LOC100778178 (OBG-type G domain-containing protein), Glycine max

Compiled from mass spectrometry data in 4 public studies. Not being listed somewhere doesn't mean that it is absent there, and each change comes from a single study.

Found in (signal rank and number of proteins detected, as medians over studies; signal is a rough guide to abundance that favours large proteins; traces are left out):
  seed | no. 1100 of 3500 (1 study)
  root | no. 1600 of 5500 (1 study)
  alternative protein food | no. 1500 of 4300 (1 study)
  radicle | no. 1800 of 3100 (1 study)